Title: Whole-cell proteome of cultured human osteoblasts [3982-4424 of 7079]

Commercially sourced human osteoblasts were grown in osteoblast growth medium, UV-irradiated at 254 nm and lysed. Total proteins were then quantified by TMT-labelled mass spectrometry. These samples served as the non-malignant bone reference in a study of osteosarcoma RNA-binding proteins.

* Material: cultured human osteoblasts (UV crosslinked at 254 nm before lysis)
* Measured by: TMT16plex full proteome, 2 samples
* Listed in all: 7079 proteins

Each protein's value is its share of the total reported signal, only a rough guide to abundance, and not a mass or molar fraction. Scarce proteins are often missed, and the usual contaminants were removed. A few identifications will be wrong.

Glutamyl-tRNA(Gln) amidotransferase subunit B, mitochondrial (GATB): 42 ppm; Interferon regulatory factor 2-binding protein 1 (IRF2BP1): 42 ppm; Fibulin-2 (FBLN2): 42 ppm; Myelin expression factor 2 (MYEF2): 42 ppm; Proto-oncogene tyrosine-protein kinase Src (SRC): 42 ppm; Phosphoinositide phospholipase C (PLCB1): 42 ppm; Anaphase-promoting complex subunit 5 (ANAPC5): 42 ppm; Ribonucleoside-diphosphate reductase subunit M2 B (RRM2B): 42 ppm; Autophagy protein 5 (ATG5): 42 ppm; ATP-dependent RNA helicase SUPV3L1, mitochondrial (SUPV3L1): 42 ppm; Protein unc-119 homolog B (UNC119B): 42 ppm; Dehydrogenase/reductase SDR family member 1 (DHRS1): 42 ppm; Cdc42 effector protein 3 (CDC42EP3): 42 ppm; Polyamine-transporting ATPase 13A3 (ATP13A3): 42 ppm; Bis(5'-adenosyl)-triphosphatase ENPP4 (ENPP4): 42 ppm; Target of EGR1 protein 1 (TOE1): 42 ppm; ATP synthase subunit g, mitochondrial (ATP5L): 42 ppm; E3 ubiquitin-protein ligase RNF31 (RNF31): 42 ppm; Integrator complex subunit 11 (INTS11): 41 ppm; Type 1 phosphatidylinositol 4,5-bisphosphate 4-phosphatase (PIP4P1): 41 ppm; Low molecular weight phosphotyrosine protein phosphatase (ACP1): 41 ppm; Small kinetochore-associated protein (KNSTRN): 41 ppm; Histone H1.1 (H1-1): 41 ppm; E3 ubiquitin-protein ligase CBL (CBL): 41 ppm.
F-box only protein 9 (FBXO9): 41 ppm; Trafficking protein particle complex subunit 2-like protein (TRAPPC2L): 41 ppm; Rootletin (CROCC): 41 ppm; Ribosomal protein S6 kinase beta-1 (RPS6KB1): 41 ppm; Protein lin-54 homolog (LIN54): 41 ppm; Tetraspanin (CD9): 41 ppm; LysM and putative peptidoglycan-binding domain-containing protein 2 (LYSMD2): 41 ppm; RNA-binding motif, single-stranded-interacting protein 1 (RBMS1): 41 ppm; Serine/threonine-protein phosphatase 2A activator (PPP2R4): 41 ppm, detected in 1 of 2; Ras-related protein Ral-A (RALA): 41 ppm; U3 small nucleolar ribonucleoprotein protein IMP4 (IMP4): 41 ppm; Protein capicua homolog (CIC): 41 ppm; WD repeat domain phosphoinositide-interacting protein 1 (WIPI1): 41 ppm; Dephospho-CoA kinase domain-containing protein (DCAKD): 41 ppm; Nucleoside diphosphate kinase (NME6): 41 ppm; Interferon-induced 35 kDa protein (IFI35): 41 ppm; Stromal interaction molecule 2 (STIM2): 41 ppm; Protein COMMD3-BMI1 (COMMD3-BMI1): 41 ppm; Mediator of RNA polymerase II transcription subunit 12 (MED12): 41 ppm; RNA polymerase-associated protein LEO1 (LEO1): 41 ppm; SPRY domain-containing protein 7 (SPRYD7): 41 ppm; Guanine nucleotide-binding protein G(I)/G(S)/G(O) subunit gamma-5 (GNG5): 41 ppm; Formin-binding protein 4 (FNBP4): 41 ppm; Cytochrome c oxidase subunit 7C, mitochondrial (COX7C): 41 ppm.
Phosphatidylinositol 3,4,5-trisphosphate 3-phosphatase and dual-specificity protein phosphatase PTEN (PTEN): 41 ppm; Integrator complex subunit 9 (INTS9): 41 ppm; Docking protein 1 (DOK1): 41 ppm; Coiled-coil domain-containing protein 91 (CCDC91): 41 ppm; Remodeling and spacing factor 1 (RSF1): 41 ppm; Lysosomal acid lipase/cholesteryl ester hydrolase (LIPA): 41 ppm; Cytoskeleton-associated protein 2 (CKAP2): 41 ppm; Retinoic acid-induced protein 1 (RAI1): 41 ppm; Dedicator of cytokinesis protein 9 (DOCK9): 41 ppm; Ubiquitin carboxyl-terminal hydrolase 19 (USP19): 41 ppm; ATP-dependent RNA helicase DHX8 (DHX8): 41 ppm; Tax1-binding protein 3 (TAX1BP3): 41 ppm; Vam6/Vps39-like protein (VPS39): 41 ppm; Phosphorylated adapter RNA export protein (PHAX): 41 ppm; Polynucleotide 5'-hydroxyl-kinase NOL9 (NOL9): 41 ppm; Large ribosomal subunit protein eL31 (RPL31): 41 ppm; Numb-like protein (NUMBL): 41 ppm; Tyrosine-protein phosphatase non-receptor type 13 (PTPN13): 40 ppm; Intraflagellar transport protein 70A (IFT70A): 40 ppm; Xylulose kinase (XYLB): 40 ppm; Zinc finger protein 346 (ZNF346): 40 ppm; Heat shock factor protein 1 (HSF1): 40 ppm; Protein TANC2 (TANC2): 40 ppm; Protein SPT2 homolog (SPTY2D1): 40 ppm.
Transportin-2 (TNPO2): 40 ppm; Peptidyl-prolyl cis-trans isomerase-like 3 (PPIL3): 40 ppm; ATPase MORC2 (MORC2): 40 ppm; Dynamin-1 (DNM1): 40 ppm; Mannose-6-phosphate isomerase (MPI): 40 ppm; Bromodomain-containing protein 3 (BRD3): 40 ppm; NADH dehydrogenase [ubiquinone] 1 beta subcomplex subunit 3 (NDUFB3): 40 ppm; Copper-transporting ATPase 1 (ATP7A): 40 ppm; Thioredoxin reductase 2, mitochondrial (TXNRD2): 40 ppm; Synaptojanin-1 (SYNJ1): 40 ppm; Serine/threonine-protein kinase 38-like (STK38L): 40 ppm; Myeloid-associated differentiation marker (MYADM): 40 ppm; Platelet-derived growth factor receptor alpha (PDGFRA): 40 ppm; Pleckstrin homology domain-containing family F member 2 (PLEKHF2): 40 ppm; CDK-activating kinase assembly factor MAT1 (MNAT1): 40 ppm; Tyrosine-protein phosphatase non-receptor type 2 (PTPN2): 40 ppm; Nitric oxide synthase-interacting protein (NOSIP): 40 ppm; Sodium-dependent phosphate transporter 1 (SLC20A1): 40 ppm; Exostosin-1 (EXT1): 40 ppm; NADH dehydrogenase [ubiquinone] 1 beta subcomplex subunit 4 (NDUFB4): 40 ppm; Choline/ethanolamine kinase (CHKB): 40 ppm; Dolichyl pyrophosphate Glc1Man9GlcNAc2 alpha-1,3-glucosyltransferase (ALG8): 40 ppm; Myotubularin-related protein 12 (MTMR12): 40 ppm; Protein DDI1 homolog 2 (DDI2): 40 ppm.
RNA exonuclease 4 (REXO4): 40 ppm; Telomeric repeat-binding factor 2 (TERF2): 40 ppm; Glycoprotein integral membrane protein 1 (GINM1): 40 ppm; mRNA-decapping enzyme 1A (DCP1A): 40 ppm; Nucleotidyltransferase MB21D2 (MB21D2): 40 ppm; Phytanoyl-CoA dioxygenase, peroxisomal (PHYH): 40 ppm; Desmocollin-2 (DSC2): 40 ppm; PHD finger protein 23 (PHF23): 40 ppm; Tyrosyl-DNA phosphodiesterase 1 (TDP1): 40 ppm; Immunity-related GTPase family Q protein (IRGQ): 40 ppm; Carboxypeptidase Q (CPQ): 40 ppm; Serine/arginine-rich-splicing factor 2 (SRSF2): 40 ppm; Peptide-N(4)-(N-acetyl-beta-glucosaminyl)asparagine amidase (NGLY1): 40 ppm; E3 ubiquitin-protein ligase TRIM21 (TRIM21): 40 ppm; ATP synthase F(0) complex subunit k, mitochondrial (ATP5MK): 39 ppm; Germinal-center associated nuclear protein (MCM3AP): 39 ppm; Ephrin-B1 (EFNB1): 39 ppm; Adenylyltransferase and sulfurtransferase MOCS3 (MOCS3): 39 ppm; Rho-related BTB domain-containing protein 3 (RHOBTB3): 39 ppm; E3 ubiquitin ligase TRAF3IP2 (TRAF3IP2): 39 ppm, detected in 1 of 2; Ras-related protein Rab-30 (RAB30): 39 ppm; Large ribosomal subunit protein mL64 (GADD45GIP1): 39 ppm; Splicing factor U2AF 35 kDa subunit-like protein (P0DN76): 39 ppm; Oligophrenin-1 (OPHN1): 39 ppm.
Transmembrane emp24 domain-containing protein 1 (TMED1): 39 ppm; RISC-loading complex subunit TARBP2 (TARBP2): 39 ppm; Receptor-type tyrosine-protein phosphatase S (PTPRS): 39 ppm; Myotubularin-related protein 10 (MTMR10): 39 ppm; Glucosamine-6-phosphate deaminase 2 (GNPDA2): 39 ppm; Amyloid beta precursor protein binding family B member 2 (APBB2): 39 ppm; RWD domain-containing protein 2B (RWDD2B): 39 ppm; Myotubularin-related protein 13 (SBF2): 39 ppm; Ubiquitin-conjugating enzyme E2 S (UBE2S): 39 ppm; Upstream-binding protein 1 (UBP1): 39 ppm; Threonylcarbamoyl-AMP synthase (YRDC): 39 ppm; Phosphatidylinositol 4,5-bisphosphate 3-kinase catalytic subunit alpha isoform (PIK3CA): 39 ppm; NADH dehydrogenase [ubiquinone] iron-sulfur protein 8, mitochondrial (NDUFS8): 39 ppm; Type-1 angiotensin II receptor-associated protein (AGTRAP): 39 ppm; Lysine-rich nucleolar protein 1 (KNOP1): 39 ppm; Glycerophosphocholine phosphodiesterase GPCPD1 (GPCPD1): 39 ppm; Tight junction-associated protein 1 (TJAP1): 39 ppm; Pterin-4-alpha-carbinolamine dehydratase (PCBD1): 39 ppm; 39S ribosomal protein L23, mitochondrial (MRPL23): 39 ppm; Acylphosphatase (ACYP1): 39 ppm; Phosphorylase b kinase gamma catalytic chain, liver/testis isoform (PHKG2): 39 ppm; Dysbindin (DTNBP1): 39 ppm; Mannosyl-oligosaccharide 1,2-alpha-mannosidase IA (MAN1A1): 39 ppm; Structural maintenance of chromosomes protein 6 (SMC6): 39 ppm.
Aspartyl aminopeptidase (DNPEP): 39 ppm; Golgi phosphoprotein 3-like (GOLPH3L): 39 ppm; CB1 cannabinoid receptor-interacting protein 1 (CNRIP1): 39 ppm; Monocarboxylate transporter 1 (SLC16A1): 39 ppm; CXADR-like membrane protein (CLMP): 39 ppm; Beta-sarcoglycan (SGCB): 39 ppm; Mediator of RNA polymerase II transcription subunit 16 (MED16): 39 ppm; TOM1-like protein 2 (TOM1L2): 39 ppm; Membrane-bound glycerophospholipid O-acyltransferase 2 (MBOAT2): 39 ppm; Motile sperm domain-containing protein 2 (MOSPD2): 39 ppm; Cell cycle checkpoint protein RAD17 (RAD17): 39 ppm; Interferon-stimulated 20 kDa exonuclease-like 2 (ISG20L2): 39 ppm; Ras-related protein Rab-9A (RAB9A): 39 ppm; Scavenger receptor class A member 3 (SCARA3): 38 ppm; Chondroitin sulfate glucuronyltransferase (CHPF2): 38 ppm; Disco-interacting protein 2 homolog C (DIP2C): 38 ppm; Protein timeless homolog (TIMELESS): 38 ppm; Iron-sulfur cluster co-chaperone protein HscB (HSCB): 38 ppm; Sin3 histone deacetylase corepressor complex component SDS3 (SUDS3): 38 ppm; Histone-lysine N-methyltransferase NSD3 (NSD3): 38 ppm; Nucleolus and neural progenitor protein (NEPRO): 38 ppm; Mitochondrial genome maintenance exonuclease 1 (MGME1): 38 ppm; Caspase-8 (CASP8): 38 ppm; Protein TASOR 2 (TASOR2): 38 ppm.
Transcriptional repressor CTCF (CTCF): 38 ppm; BUD13 homolog (BUD13): 38 ppm; Transforming growth factor beta-1 proprotein (TGFB1): 38 ppm; Anion exchange protein 2 (SLC4A2): 38 ppm; Regulation of nuclear pre-mRNA domain-containing protein 1B (RPRD1B): 38 ppm; Ankyrin-1 (ANK1): 38 ppm; Poly [ADP-ribose] polymerase (PARP10): 38 ppm; Phosphorylase b kinase regulatory subunit alpha, skeletal muscle isoform (PHKA1): 38 ppm; HAUS augmin-like complex subunit 3 (HAUS3): 38 ppm; Testis-specific Y-encoded-like protein 5 (TSPYL5): 38 ppm; General transcription factor 3C polypeptide 3 (GTF3C3): 38 ppm; Pleckstrin homology domain-containing family B member 2 (PLEKHB2): 38 ppm, detected in 1 of 2; DNA-directed RNA polymerase III subunit RPC4 (POLR3D): 38 ppm; Integrator complex subunit 12 (INTS12): 38 ppm; Coronin-1A (CORO1A): 38 ppm; Hyaluronan and proteoglycan link protein 1 (HAPLN1): 38 ppm; MAP/microtubule affinity-regulating kinase 3 (MARK3): 38 ppm; 40-kDa huntingtin-associated protein (F8A1): 38 ppm; Tetratricopeptide repeat protein 5 (TTC5): 38 ppm; Large ribosomal subunit protein mL40 (MRPL40): 38 ppm; rRNA methyltransferase 3, mitochondrial (MRM3): 38 ppm; 28S ribosomal protein S33, mitochondrial (MRPS33): 38 ppm; Synaptotagmin-like protein 4 (SYTL4): 38 ppm; Flavin-containing monooxygenase 3 (FMO3): 37 ppm.
2'-5'-oligoadenylate synthase 3 (OAS3): 37 ppm; MTSS1-like protein (MTSS1L): 37 ppm; NFX1-type zinc finger-containing protein 1 (ZNFX1): 37 ppm; Zinc finger protein 148 (ZNF148): 37 ppm; GTP-binding protein 10 (GTPBP10): 37 ppm; Beta-1,3-galactosyl-O-glycosyl-glycoprotein beta-1,6-N-acetylglucosaminyltransferase (GCNT1): 37 ppm; Centrosome-associated protein 350 (CEP350): 37 ppm; Calcium/calmodulin-dependent protein kinase type 1 (CAMK1): 37 ppm; Corrinoid adenosyltransferase MMAB (MMAB): 37 ppm; Ran-binding protein 6 (RANBP6): 37 ppm; Ketosamine-3-kinase (FN3KRP): 37 ppm; Actin-binding LIM protein 1 (ABLIM1): 37 ppm; Histidine--tRNA ligase, mitochondrial (HARS2): 37 ppm; Peroxisomal biogenesis factor 19 (PEX19): 37 ppm; Mothers against decapentaplegic homolog (SMAD4): 37 ppm; Integrator complex subunit 14 (INTS14): 37 ppm; Centrosomal protein of 97 kDa (CEP97): 37 ppm; Leydig cell tumor 10 kDa protein homolog (C19orf53): 37 ppm; Kelch repeat and BTB domain-containing protein 4 (KBTBD4): 37 ppm; AP-3 complex subunit mu-2 (AP3M2): 37 ppm; Selenocysteine lyase (SCLY): 37 ppm; F-box only protein 30 (FBXO30): 37 ppm; Nuclear-interacting partner of ALK (ZC3HC1): 37 ppm; Tuftelin (TUFT1): 37 ppm.
Protein arginine N-methyltransferase 3 (PRMT3): 37 ppm; Probable tRNA(His) guanylyltransferase (THG1L): 37 ppm; ATP-binding cassette sub-family C member 4 (ABCC4): 37 ppm; Small ribosomal subunit protein uS11m (MRPS11): 37 ppm; Active regulator of SIRT1 (RPS19BP1): 37 ppm; AP-4 complex subunit epsilon-1 (AP4E1): 37 ppm; Nuclear pore complex protein Nup88 (NUP88): 37 ppm; Hypoxia-inducible factor 1-alpha inhibitor (HIF1AN): 37 ppm; Cyclin-T1 (CCNT1): 37 ppm; Synapse-associated protein 1 (SYAP1): 37 ppm; Nuclear pore membrane glycoprotein 210 (NUP210): 37 ppm; Suppressor of tumorigenicity 7 protein (ST7): 37 ppm; Inositol 1,4,5-trisphosphate receptor-interacting protein (ITPRIP): 37 ppm; Tetranectin (CLEC3B): 37 ppm; V-type proton ATPase 116 kDa subunit a 2 (ATP6V0A2): 37 ppm; Origin recognition complex subunit 3 (ORC3): 37 ppm; Peroxisomal targeting signal 1 receptor (PEX5): 37 ppm; Transmembrane protein 230 (TMEM230): 37 ppm; Serine hydrolase BPHL (BPHL): 37 ppm; DNA dC->dU-editing enzyme APOBEC-3C (APOBEC3C): 37 ppm; Protein Smaug homolog 2 (SAMD4B): 37 ppm; Cilia- and flagella-associated protein 20 (CFAP20): 37 ppm; Uridine-cytidine kinase-like 1 (UCKL1): 37 ppm; Protein FAM83G (FAM83G): 37 ppm.
Ester hydrolase C11orf54 (C11orf54): 37 ppm; Cysteine protease ATG4B (ATG4B): 37 ppm; Nucleoporin NUP42 (NUP42): 37 ppm; Luc7-like protein 3 (LUC7L3): 37 ppm; Thioredoxin-interacting protein (TXNIP): 37 ppm; E3 ubiquitin-protein ligase MIB1 (MIB1): 36 ppm; Nuclear factor of activated T-cells, cytoplasmic 4 (NFATC4): 36 ppm; Msx2-interacting protein (SPEN): 36 ppm; Glutathione S-transferase theta-1 (GSTT1): 36 ppm; Ceramide synthase 2 (CERS2): 36 ppm; 5-formyltetrahydrofolate cyclo-ligase (MTHFS): 36 ppm; Nucleoporin p58/p45 (NUP58): 36 ppm; Inositol polyphosphate-4-phosphatase type I A (INPP4A): 36 ppm; Complex I assembly factor TIMMDC1, mitochondrial (TIMMDC1): 36 ppm; Protein deacetylase HDAC6 (HDAC6): 36 ppm; Protein LOC102723897 (A0A096LP75): 36 ppm, detected in 1 of 2; Round spermatid basic protein 1-like protein (RSBN1L): 36 ppm; COUP transcription factor 2 (NR2F2): 36 ppm; PMS1 protein homolog 1 (PMS1): 36 ppm; Nonsense-mediated mRNA decay factor SMG7 (SMG7): 36 ppm; Protein arginine methyltransferase NDUFAF7, mitochondrial (NDUFAF7): 36 ppm; Pre-mRNA-splicing factor 38B (PRPF38B): 36 ppm; Protein LLP homolog (LLPH): 36 ppm; Solute carrier family 2, facilitated glucose transporter member 14 (SLC2A14): 36 ppm, detected in 1 of 2.
Metalloproteinase inhibitor 1 (TIMP1): 36 ppm; Polypyrimidine tract-binding protein 3 (PTBP3): 36 ppm; Protein max (MAX): 36 ppm; Methylated-DNA--protein-cysteine methyltransferase (MGMT): 36 ppm; Intron Large complex component GCFC2 (GCFC2): 36 ppm; Activating transcription factor 7-interacting protein 1 (ATF7IP): 36 ppm; ADP-ribosylation factor 6 (ARF6): 36 ppm; Terminal uridylyltransferase 4 (TUT4): 36 ppm; Pleckstrin homology domain-containing family O member 2 (PLEKHO2): 36 ppm; Prolyl 3-hydroxylase 2 (P3H2): 36 ppm; Ubiquitin domain-containing protein 1 (UBTD1): 36 ppm; Dedicator of cytokinesis protein 2 (DOCK2): 36 ppm; Mitochondrial fission 1 protein (FIS1): 36 ppm; 28S rRNA (uridine-N(3))-methyltransferase (SPOUT1): 36 ppm; Protein SYNJ2BP-COX16 (SYNJ2BP-COX16): 36 ppm; DNA methyltransferase 1-associated protein 1 (DMAP1): 36 ppm; Receptor protein serine/threonine kinase (TGFBR1): 36 ppm; Serine/threonine-protein kinase PRP4 homolog (PRPF4B): 36 ppm, detected in 1 of 2; Protein NEDD8-MDP1 (NEDD8-MDP1): 36 ppm; Folliculin (FLCN): 36 ppm; Death-associated protein kinase 3 (DAPK3): 36 ppm; Syntaxin-17 (STX17): 36 ppm; Glutamine synthetase (GLUL): 36 ppm; Tetraspanin (TSPAN9): 36 ppm.
CD82 antigen (CD82): 36 ppm; Serine/threonine-protein phosphatase 4 regulatory subunit 2 (PPP4R2): 36 ppm; Mediator of RNA polymerase II transcription subunit 14 (MED14): 36 ppm; Protein syndesmos (NUDT16L1): 36 ppm; Zinc finger protein 24 (ZNF24): 36 ppm; Small ribosomal subunit protein uS3m (MRPS24): 36 ppm; Pirin (PIR): 36 ppm; Serine/arginine repetitive matrix protein 1 (SRRM1): 36 ppm; Hematopoietic lineage cell-specific protein (HCLS1): 36 ppm; CCR4-NOT transcription complex subunit 9 (CNOT9): 36 ppm; Galactosylgalactosylxylosylprotein 3-beta-glucuronosyltransferase 3 (B3GAT3): 36 ppm; Isoamyl acetate-hydrolyzing esterase 1 homolog (IAH1): 36 ppm; Serine/threonine-protein kinase Nek1 (NEK1): 36 ppm; Protein S100-A16 (S100A16): 36 ppm; Deuterosome protein 1 (CCDC67): 36 ppm; General transcription factor IIE subunit 1 (GTF2E1): 36 ppm; SR-related and CTD-associated factor 4 (SCAF4): 36 ppm; Keratin, type II cytoskeletal 7 (KRT7): 36 ppm; DNA mismatch repair protein Mlh1 (MLH1): 36 ppm; 28S rRNA (cytosine-C(5))-methyltransferase (NSUN5): 36 ppm; Protein odr-4 homolog (ODR4): 36 ppm; Macrophage migration inhibitory factor (MIF): 35 ppm; Pre-mRNA-processing factor 39 (PRPF39): 35 ppm; Cell cycle control protein 50A (TMEM30A): 35 ppm.
Geranylgeranyl transferase type-1 subunit beta (PGGT1B): 35 ppm; Group XV phospholipase A2 (PLA2G15): 35 ppm; Glycogen synthase kinase-3 alpha (GSK3A): 35 ppm; Cytochrome c oxidase subunit 6B1 (COX6B1): 35 ppm; Smad nuclear-interacting protein 1 (SNIP1): 35 ppm; Macrophage erythroblast attacher (MAEA): 35 ppm; Protein C15orf38-AP3S2 (C15orf38-AP3S2): 35 ppm; General transcription factor 3C polypeptide 6 (GTF3C6): 35 ppm; Tripartite motif-containing protein 26 (TRIM26): 35 ppm; PHD finger protein 14 (PHF14): 35 ppm; Rho GTPase-activating protein 22 (ARHGAP22): 35 ppm; Glucocorticoid receptor (NR3C1): 35 ppm; Putative GTP-binding protein 6 (GTPBP6): 35 ppm; GTPase NRas (NRAS): 35 ppm; Carbamoyl-phosphate synthase [ammonia], mitochondrial (CPS1): 35 ppm; Tetraspanin-6 (TSPAN6): 35 ppm; Importin subunit alpha-3 (KPNA4): 35 ppm; Histone deacetylase complex subunit SAP130 (SAP130): 35 ppm; Serine/threonine-protein phosphatase 6 regulatory ankyrin repeat subunit A (ANKRD28): 35 ppm; Mediator of RNA polymerase II transcription subunit 15 (MED15): 35 ppm; Myosin-15 (MYH15): 35 ppm; Zinc finger E-box binding homeobox 2 (ZEB2): 35 ppm; Cytosolic iron-sulfur assembly component 3 (CIAO3): 35 ppm; 39S ribosomal protein L48, mitochondrial (MRPL48): 35 ppm.
Diphosphoinositol polyphosphate phosphohydrolase 2 (NUDT4): 35 ppm; YEATS domain-containing protein 4 (YEATS4): 35 ppm; Tumor necrosis factor alpha-induced protein 2 (TNFAIP2): 35 ppm; Exportin-6 (XPO6): 35 ppm; WAS/WASL-interacting protein family member 1 (WIPF1): 35 ppm; Tumor necrosis factor receptor superfamily member 6B (TNFRSF6B): 35 ppm, detected in 1 of 2; Golgin subfamily A member 7 (GOLGA7): 35 ppm; Ergosterol biosynthetic protein 28 homolog (ERG28): 35 ppm; Solute carrier family 35 member F6 (SLC35F6): 35 ppm; Syntaxin-binding protein 2 (STXBP2): 35 ppm; Bifunctional heparan sulfate N-deacetylase/N-sulfotransferase 1 (NDST1): 35 ppm; Queuine tRNA-ribosyltransferase catalytic subunit 1 (QTRT1): 35 ppm; 2-(3-amino-3-carboxypropyl)histidine synthase subunit 2 (DPH2): 35 ppm; Pre-mRNA-splicing factor SYF2 (SYF2): 35 ppm; BUB3-interacting and GLEBS motif-containing protein ZNF207 (ZNF207): 35 ppm; Phosducin-like protein (PDCL): 35 ppm; GTPase KRas (KRAS): 35 ppm; TBC1 domain family member 1 (TBC1D1): 35 ppm; Ribosomal oxygenase 1 (RIOX1): 35 ppm; Deoxyribonuclease-2-alpha (DNASE2): 35 ppm; Protein Smaug homolog 1 (SAMD4A): 35 ppm; Sorting nexin-30 (SNX30): 35 ppm; Sn1-specific diacylglycerol lipase beta (DAGLB): 35 ppm; E3 ubiquitin-protein ligase UHRF1 (UHRF1): 35 ppm.
5'-AMP-activated protein kinase subunit beta-1 (PRKAB1): 35 ppm; Lysine-specific demethylase 3A (KDM3A): 34 ppm; NAD(P)H-hydrate epimerase (NAXE): 34 ppm; Ubiquitin-conjugating enzyme E2 variant 3 (UEVLD): 34 ppm; Trinucleotide repeat-containing gene 6A protein (TNRC6A): 34 ppm; tRNA-dihydrouridine(20) synthase (DUS2): 34 ppm; NAD-dependent protein deacetylase sirtuin-1 (SIRT1): 34 ppm; Zinc finger and BTB domain-containing protein 21 (ZBTB21): 34 ppm; Egl nine homolog 1 (EGLN1): 34 ppm; Coiled-coil domain-containing protein 92 (CCDC92): 34 ppm; Leucine-rich repeat-containing protein 7 (LRRC7): 34 ppm; cDNA FLJ55206, highly similar to Loss of heterozygosity 11 chromosomal region 2 gene A protein (VWA5A): 34 ppm; CREB-binding protein (CREBBP): 34 ppm; Tryptophan--tRNA ligase, mitochondrial (WARS2): 34 ppm; cAMP-regulated phosphoprotein 19 (ARPP19): 34 ppm; Ribonuclease P protein subunit p40 (RPP40): 34 ppm; Kinetochore-associated protein DSN1 homolog (DSN1): 34 ppm; SEC14 domain and spectrin repeat-containing protein 1 (SESTD1): 34 ppm; Large ribosomal subunit protein mL62 (MRPL58): 34 ppm, detected in 1 of 2; Methylthioribose-1-phosphate isomerase (MRI1): 34 ppm; Myocyte-specific enhancer factor 2D (MEF2D): 34 ppm; Bifunctional coenzyme A synthase (COASY): 34 ppm; Neural cell adhesion molecule 2 (NCAM2): 34 ppm; Sphingomyelin phosphodiesterase 4 (SMPD4): 34 ppm.
Proteasome subunit beta type-10 (PSMB10): 34 ppm; AT-rich interactive domain-containing protein 1B (ARID1B): 34 ppm; Oxidized purine nucleoside triphosphate hydrolase (NUDT1): 34 ppm; General transcription factor 3C polypeptide 5 (GTF3C5): 34 ppm; Very-long-chain (3R)-3-hydroxyacyl-CoA dehydratase 2 (HACD2): 34 ppm; Sodium-dependent phosphate transporter 2 (SLC20A2): 34 ppm; E3 ubiquitin-protein ligase RBX1 (RBX1): 34 ppm; Ral GTPase-activating protein subunit beta (RALGAPB): 34 ppm; Ribosomal oxygenase 2 (RIOX2): 34 ppm; Uridine phosphorylase 1 (UPP1): 34 ppm; Ras-related protein M-Ras (MRAS): 34 ppm; Protein Spindly (SPDL1): 34 ppm; Centrosomal protein of 128 kDa (CEP128): 34 ppm; Translation factor GUF1, mitochondrial (GUF1): 34 ppm; Methyl-CpG-binding domain protein 3 (MBD3): 34 ppm; Sodium-coupled neutral amino acid transporter 1 (SLC38A1): 34 ppm; Leukocyte receptor cluster member 1 (LENG1): 34 ppm; Protein N-terminal asparagine amidohydrolase (NTAN1): 34 ppm; Lipase maturation factor (LMF1): 34 ppm; Apoptosis-stimulating of p53 protein 2 (TP53BP2): 34 ppm; Cyclin-dependent kinase 17 (CDK17): 34 ppm; Serine/threonine-protein kinase LATS1 (LATS1): 34 ppm; Protein-L-isoaspartate O-methyltransferase domain-containing protein 1 (PCMTD1): 34 ppm; D-2-hydroxyglutarate dehydrogenase, mitochondrial (D2HGDH): 34 ppm.
AP-1 complex subunit gamma-like 2 (AP1G2): 34 ppm; EGF-containing fibulin-like extracellular matrix protein 2 (EFEMP2): 34 ppm; Thioredoxin domain-containing protein 17 (TXNDC17): 34 ppm; Tetratricopeptide repeat protein 19, mitochondrial (TTC19): 34 ppm; Next to BRCA1 gene 1 protein (NBR1): 34 ppm; Immunoglobulin superfamily member 8 (IGSF8): 34 ppm; Carbohydrate sulfotransferase 14 (CHST14): 34 ppm; Solute carrier family 12 member 9 (SLC12A9): 34 ppm; Perilipin-2 (PLIN2): 34 ppm; Golgi reassembly-stacking protein 2 (GORASP2): 34 ppm; N-acylneuraminate-9-phosphatase (NANP): 33 ppm; tRNA (cytidine(32)/guanosine(34)-2'-O)-methyltransferase (FTSJ1): 33 ppm; Fermitin family homolog 1 (FERMT1): 33 ppm; Plasma membrane ascorbate-dependent reductase CYBRD1 (CYBRD1): 33 ppm; Polyhomeotic-like protein 2 (PHC2): 33 ppm; Unhealthy ribosome biogenesis protein 2 homolog (URB2): 33 ppm; FERM, RhoGEF and pleckstrin domain-containing protein 2 (FARP2): 33 ppm; Heme-binding protein 2 (HEBP2): 33 ppm; N-acetylglucosamine-6-phosphate deacetylase (AMDHD2): 33 ppm; CDK5 regulatory subunit-associated protein 2 (CDK5RAP2): 33 ppm; Diphthamide biosynthesis protein 1 (DPH1): 33 ppm; Something about silencing protein 10 (UTP3): 33 ppm; Prenylated Rab acceptor protein 1 (RABAC1): 33 ppm; Bis(5'-nucleosyl)-tetraphosphatase [asymmetrical] (NUDT2): 33 ppm.
Putative RNA-binding protein 15B (RBM15B): 33 ppm; High mobility group protein HMGI-C (HMGA2): 33 ppm; Collagen alpha-1(IV) chain (COL4A1): 33 ppm; Mitotic checkpoint serine/threonine-protein kinase BUB1 beta (BUB1B): 33 ppm; Cysteine-rich protein 1 (CRIP1): 33 ppm; Protein RFT1 homolog (RFT1): 33 ppm; Mapk-regulated corepressor-interacting protein 1 (MCRIP1): 33 ppm; Intraflagellar transport protein 172 homolog (IFT172): 33 ppm; Protein FAM234A (FAM234A): 33 ppm; Zinc finger MYM-type protein 2 (ZMYM2): 33 ppm; Securin (PTTG1): 33 ppm.